== High-fat versus low-fat diet: positive-mode plasma metabolites in Dp16 Down syndrome model mice ==

Dp16 mice, a Down syndrome model with a duplicated mouse chromosome 16 segment matching much of human chromosome 21, were fed a high-fat (60% fat) or low-fat (6% fat) diet for eight weeks from weaning age. Plasma metabolites were measured by reversed-phase LC-MS in positive ion mode.

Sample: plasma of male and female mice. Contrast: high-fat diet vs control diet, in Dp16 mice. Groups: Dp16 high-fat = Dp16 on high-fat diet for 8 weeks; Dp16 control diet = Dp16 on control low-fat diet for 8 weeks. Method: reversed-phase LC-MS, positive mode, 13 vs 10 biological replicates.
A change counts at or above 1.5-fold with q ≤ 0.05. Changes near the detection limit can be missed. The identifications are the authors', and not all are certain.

Of 75 compounds tested, 1 was higher and none lower in “Dp16 high-fat” than in “Dp16 control diet”.

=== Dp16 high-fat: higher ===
• Choline; 1.5×, 13/13 agree

Choline was modestly higher (1.5-fold) on the high-fat diet than on the low-fat diet.